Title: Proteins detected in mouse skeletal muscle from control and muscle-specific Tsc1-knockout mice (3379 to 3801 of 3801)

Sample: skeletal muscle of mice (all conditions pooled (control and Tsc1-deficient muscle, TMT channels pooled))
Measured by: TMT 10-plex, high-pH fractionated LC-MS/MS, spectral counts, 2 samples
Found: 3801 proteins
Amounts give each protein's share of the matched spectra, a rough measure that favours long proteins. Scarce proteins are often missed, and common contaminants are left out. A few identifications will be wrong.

3379. Ermp1  19 ppm
3380. Aldh16a1  19 ppm
3381. Tmcc1  19 ppm
3382. Dhrs7  19 ppm
3383. Lyrm7  19 ppm
3384. Gucy1a1  19 ppm
3385. Dpy30  19 ppm
3386. Prmt3  19 ppm
3387. Dera  19 ppm
3388. Tmem205  19 ppm
3389. Tmem19  19 ppm
3390. C8g  19 ppm
3391. Iigp1  19 ppm
3392. Bri3bp  19 ppm
3393. Sdhaf3  19 ppm
3394. Psmf1  19 ppm
3395. Vipas39  19 ppm
3396. Rsc1a1  19 ppm
3397. Ctdp1  19 ppm
3398. Ubfd1  19 ppm
3399. Armh3  19 ppm
3400. Mns1  19 ppm
3401. Rcan1  19 ppm
3402. Glrx2  19 ppm
3403. Tspan31  19 ppm
3404. Tmbim6  19 ppm
3405. Comtd1  19 ppm
3406. Gvin1  19 ppm
3407. Rnf7  19 ppm
3408. Fbxo6  19 ppm
3409. Hsd17b11  19 ppm
3410. Ap1s2  19 ppm
3411. Ptges3l  19 ppm
3412. Pds5b  19 ppm
3413. Narf  19 ppm
3414. Snw1  19 ppm
3415. Xpot  19 ppm
3416. Nhp2  19 ppm
3417. Golt1b  19 ppm
3418. Mcrip2  19 ppm
3419. Trappc5  19 ppm
3420. Dkc1  18 ppm
3421. D17h6s53e  18 ppm
3422. Wars2  18 ppm
3423. Prpsap1  18 ppm
3424. Nudt21  18 ppm
3425. Mycbp  18 ppm
3426. Tmtc3  18 ppm
3427. Htt  18 ppm
3428. Galnt2  18 ppm
3429. Borcs8  18 ppm
3430. Jam3  18 ppm
3431. Tor1b  18 ppm
3432. Sgpp1  18 ppm
3433. Snapin  18 ppm
3434. Sppl2a  18 ppm
3435. Hikeshi  18 ppm
3436. Dr1  18 ppm
3437. Snap47  18 ppm
3438. Crbn  18 ppm
3439. Tbc1d17  18 ppm
3440. Dcakd  18 ppm
3441. Vkorc1l1  18 ppm
3442. Rgl2  18 ppm
3443. Tmem186  18 ppm
3444. Nfatc2  18 ppm
3445. Q5EBG8 – Uncharacterized protein C1orf50 homolog  18 ppm
3446. Iqsec2  18 ppm
3447. Ankrd28  18 ppm
3448. Acss3  18 ppm
3449. Casp3  18 ppm
3450. Traf2  18 ppm
3451. Cdh15  18 ppm
3452. Sap18  18 ppm
3453. Fkbp7  18 ppm
3454. Npc1  18 ppm
3455. Man2b1  18 ppm
3456. Pnpla7  18 ppm
3457. Xrn1  18 ppm
3458. Bcl9  18 ppm
3459. Ncbp2  18 ppm
3460. Nans  18 ppm
3461. Odr4  18 ppm
3462. Tbc1d1  18 ppm
3463. Ptpmt1  18 ppm
3464. Rbms2  18 ppm
3465. Appl2  18 ppm
3466. Nup88  18 ppm
3467. Ddx39a  18 ppm
3468. Hnrnph3  18 ppm
3469. Pdgfrb  18 ppm
3470. Gnai3  18 ppm
3471. Prkcd  18 ppm
3472. Pclo  18 ppm
3473. Map3k19  18 ppm
3474. Tbc1d9b  18 ppm
3475. Thy1  18 ppm
3476. Ppm1k  18 ppm
3477. Wdr77  18 ppm
3478. Rnf31  18 ppm
3479. Thyn1  18 ppm
3480. Plekhf2  18 ppm
3481. Cdc34  18 ppm
3482. Tab1  18 ppm
3483. Clec16a  18 ppm
3484. Chmp6  18 ppm
3485. Ccdc127  18 ppm
3486. Hddc2  18 ppm
3487. Snrpf  18 ppm
3488. Hmgn1  18 ppm
3489. Ttc27  18 ppm
3490. Gng5  18 ppm
3491. Abcb5  18 ppm
3492. Sart3  18 ppm
3493. Cr1l  18 ppm
3494. Cog5  18 ppm
3495. Rbm22  18 ppm
3496. Zer1  18 ppm
3497. Nrp1  18 ppm
3498. Nufip2  18 ppm
3499. Antkmt  18 ppm
3500. Sephs2  18 ppm
3501. Dpp4  18 ppm
3502. Cpt1a  14 ppm
3503. Pex1  14 ppm
3504. Taok1  14 ppm
3505. Gbf1  14 ppm
3506. Cd109  14 ppm
3507. Uap1  14 ppm
3508. Ubqln4  14 ppm
3509. Npc2  14 ppm
3510. Cyct  14 ppm
3511. Tax1bp1  14 ppm
3512. Rbm20  14 ppm
3513. Mtmr1  14 ppm
3514. Stk25  14 ppm
3515. Prpf4  14 ppm
3516. Adgre5  14 ppm
3517. Nr1d2  14 ppm
3518. Mrpl32  14 ppm
3519. Armc1  14 ppm
3520. Magohb  14 ppm
3521. Tmem223  14 ppm
3522. Ergic1  14 ppm
3523. Nrip2  14 ppm
3524. Arpin  14 ppm
3525. Chchd6  14 ppm
3526. Tmem230  14 ppm
3527. Col16a1  14 ppm
3528. Cox11  14 ppm
3529. Arhgap24  14 ppm
3530. Vrk1  14 ppm
3531. Gli3  14 ppm
3532. Trappc1  14 ppm
3533. Ube2d1  14 ppm
3534. Prkdc  14 ppm
3535. Wbp2  14 ppm
3536. Brca2  14 ppm
3537. Frmd8  14 ppm
3538. Pfdn4  14 ppm
3539. Rasa4  14 ppm
3540. Hr  14 ppm
3541. Sik3  14 ppm
3542. Pik3cb  14 ppm
3543. Ranbp10  14 ppm
3544. Gypc  14 ppm
3545. Nfkb1  14 ppm
3546. Thnsl2  14 ppm
3547. Micall1  14 ppm
3548. Hcls1  14 ppm
3549. Dhrs7b  14 ppm
3550. Slc2a1  14 ppm
3551. Pet100  14 ppm
3552. Txlng  14 ppm
3553. Wwp2  14 ppm
3554. Commd2  14 ppm
3555. Mkln1  14 ppm
3556. P06330 – Ig heavy chain V region AC38 205.12  14 ppm
3557. Pcbp4  14 ppm
3558. Snrpa  14 ppm
3559. Abi1  14 ppm
3560. Rabep2  14 ppm
3561. Mapk8  14 ppm
3562. Selenos  14 ppm
3563. Stx17  14 ppm
3564. Dnajc13  14 ppm
3565. St3gal5  14 ppm
3566. Egf  14 ppm
3567. Osgep  14 ppm
3568. Mtpap  14 ppm
3569. Mettl3  14 ppm
3570. Amotl1  14 ppm
3571. Plxdc2  14 ppm
3572. Pycard  14 ppm
3573. Elp4  14 ppm
3574. Pgpep1  14 ppm
3575. Eefsec  14 ppm
3576. Stk3  14 ppm
3577. Ap3m1  14 ppm
3578. Hip1r  14 ppm
3579. Trappc2l  14 ppm
3580. Serinc3  14 ppm
3581. Tapbp  14 ppm
3582. Ggps1  14 ppm
3583. Wdr46  14 ppm
3584. Itsn2  14 ppm
3585. Top3b  14 ppm
3586. Cyp27a1  14 ppm
3587. Cfd  14 ppm
3588. P3h3  14 ppm
3589. Nubpl  14 ppm
3590. Calcoco1  14 ppm
3591. Nudt6  14 ppm
3592. Mboat7  14 ppm
3593. Dym  14 ppm
3594. Irf2bpl  14 ppm
3595. Sco2  14 ppm
3596. Stx18  14 ppm
3597. Gjc3  14 ppm
3598. Neurl1  14 ppm
3599. Rpa3  14 ppm
3600. Ergic3  14 ppm
3601. Chchd5  14 ppm
3602. Ergic2  14 ppm
3603. Dis3  14 ppm
3604. Atxn3  14 ppm
3605. Ptbp3  14 ppm
3606. Itm2b  14 ppm
3607. Lsp1  14 ppm
3608. Slc27a4  14 ppm
3609. Rps6ka4  14 ppm
3610. Fbxo30  14 ppm
3611. Prpf31  14 ppm
3612. Timm21  14 ppm
3613. Stag2  14 ppm
3614. Chkb  14 ppm
3615. Polr2d  14 ppm
3616. Mtus1  14 ppm
3617. Vps51  14 ppm
3618. Ipo13  14 ppm
3619. Dnmt3a  14 ppm
3620. C5  14 ppm
3621. Pcbd2  14 ppm
3622. Cdc26  14 ppm
3623. Trappc12  14 ppm
3624. Tmem30a  14 ppm
3625. Acot8  14 ppm
3626. Tiam1  14 ppm
3627. Pgm2l1  14 ppm
3628. Snrpa1  14 ppm
3629. Hebp1  14 ppm
3630. Mad1l1  14 ppm
3631. Trim25  14 ppm
3632. Dnajc1  14 ppm
3633. Filip1l  14 ppm
3634. Thbs3  14 ppm
3635. Ctnna3  14 ppm
3636. Ggt5  14 ppm
3637. Arhgef2  14 ppm
3638. Aga  14 ppm
3639. Nckipsd  14 ppm
3640. Far1  14 ppm
3641. Mul1  14 ppm
3642. Mreg  14 ppm
3643. Psme3ip1  14 ppm
3644. Plekho2  14 ppm
3645. Sgpl1  14 ppm
3646. Ggt7  14 ppm
3647. Ccz1  14 ppm
3648. Rigi  14 ppm
3649. Rfk  14 ppm
3650. Chchd7  14 ppm
3651. Fermt3  14 ppm
3652. Lmf2  14 ppm
3653. Osbpl11  14 ppm
3654. Vps52  14 ppm
3655. Gatc  14 ppm
3656. Khdrbs3  14 ppm
3657. Nmd3  14 ppm
3658. Adprs  14 ppm
3659. Vps50  14 ppm
3660. Gck  14 ppm
3661. D8Ertd738e  14 ppm
3662. Son  14 ppm
3663. Npl  14 ppm
3664. Ubl5  14 ppm
3665. Fibp  14 ppm
3666. Gtf2i  14 ppm
3667. Isyna1  14 ppm
3668. Acsl4  14 ppm
3669. Rnf25  14 ppm
3670. Trappc4  14 ppm
3671. Fut8  14 ppm
3672. Baz1b  14 ppm
3673. Pdpk1  14 ppm
3674. Minpp1  14 ppm
3675. Mthfd1l  14 ppm
3676. Fmr1  14 ppm
3677. Cnpy3  14 ppm
3678. Usp12  14 ppm
3679. Saraf  14 ppm
3680. Nde1  14 ppm
3681. Mrpl20  14 ppm
3682. Atp6v1g1  14 ppm
3683. Hnmt  14 ppm
3684. Lpgat1  14 ppm
3685. Dnah3  14 ppm
3686. Pigk  14 ppm
3687. Fxyd6  14 ppm
3688. Aven  14 ppm
3689. Agpat5  14 ppm
3690. Trappc6b  14 ppm
3691. Cox20  14 ppm
3692. Tmem160  14 ppm
3693. Borcs5  14 ppm
3694. Mlst8  14 ppm
3695. U2surp  14 ppm
3696. Map2k7  14 ppm
3697. Ldah  14 ppm
3698. Podxl  14 ppm
3699. Nup133  14 ppm
3700. Apbb1ip  14 ppm
3701. Ppp2r3a  14 ppm
3702. Mknk1  14 ppm
3703. Ngp  14 ppm
3704. Dnajb2  14 ppm
3705. Szt2  14 ppm
3706. COA4  14 ppm
3707. Dlgap4  14 ppm
3708. Ptp4a2  14 ppm
3709. Stxbp1  14 ppm
3710. Degs1  14 ppm
3711. Kifc3  14 ppm
3712. Vti1a  14 ppm
3713. Abhd10  14 ppm
3714. Agap3  14 ppm
3715. Lyz2  14 ppm
3716. Itpr1  14 ppm
3717. Ppp2r2d  14 ppm
3718. Tubb4a  14 ppm
3719. Ppp2r1b  14 ppm
3720. Ubqln1  14 ppm
3721. Ppp3cc  14 ppm
3722. Zswim8  14 ppm
3723. Adss2  14 ppm
3724. Msh2  14 ppm
3725. Xrcc1  14 ppm
3726. Cep85l  14 ppm
3727. Smpd2  14 ppm
3728. Pds5a  14 ppm
3729. Ankle2  14 ppm
3730. Csf1r  14 ppm
3731. Cfp  14 ppm
3732. Ric8a  14 ppm
3733. Celf1  14 ppm
3734. Dmxl1  14 ppm
3735. Bcar1  14 ppm
3736. Znf638  14 ppm
3737. Rapgef6  14 ppm
3738. Enpp3  14 ppm
3739. Mvb12b  14 ppm
3740. Rabl6  14 ppm
3741. Gucy2g  14 ppm
3742. Car4  14 ppm
3743. Ubr2  14 ppm
3744. Zc3h4  14 ppm
3745. Prp4k  14 ppm
3746. Polr2e  14 ppm
3747. Gcfc2  14 ppm
3748. Fah  14 ppm
3749. Maea  14 ppm
3750. Dmxl2  14 ppm
3751. Serac1  14 ppm
3752. Fap  14 ppm
3753. Rufy4  14 ppm
3754. Serpind1  14 ppm
3755. Dnajc2  14 ppm
3756. Inpp5j  14 ppm
3757. Dnajc5  14 ppm
3758. Phf5a  14 ppm
3759. Yap1  14 ppm
3760. Tra2b  14 ppm
3761. Cenpf  14 ppm
3762. Rbp1  14 ppm
3763. Ptpn2  14 ppm
3764. Rpusd3  14 ppm
3765. Cd300lg  14 ppm
3766. Aspa  14 ppm
3767. Cc2d1b  14 ppm
3768. Cdc123  14 ppm
3769. Pars2  14 ppm
3770. Wdr7  14 ppm
3771. Mrpl33  14 ppm
3772. Hsbp1  14 ppm
3773. Alg5  14 ppm
3774. Hm13  14 ppm
3775. Spon1  14 ppm
3776. Tnmd  14 ppm
3777. Fyttd1  14 ppm
3778. Aacs  14 ppm
3779. Cwc15  14 ppm
3780. Mtrfr  14 ppm
3781. Slc25a10  14 ppm
3782. Cherp  14 ppm
3783. Mt2  14 ppm
3784. Gpat3  14 ppm
3785. Erbin  14 ppm
3786. Afg3l1  14 ppm
3787. Stk39  14 ppm
3788. Pmp2  14 ppm
3789. Mast2  14 ppm
3790. Sh3pxd2b  14 ppm
3791. Map4k4  14 ppm
3792. Rab8b  14 ppm
3793. Cpe  14 ppm
3794. Mrm3  14 ppm
3795. Arfip1  14 ppm
3796. Scd1  14 ppm
3797. Gng11  14 ppm
3798. Commd3  14 ppm
3799. Kdm3b  14 ppm
3800. Dgkz  14 ppm
3801. Ptdss2  14 ppm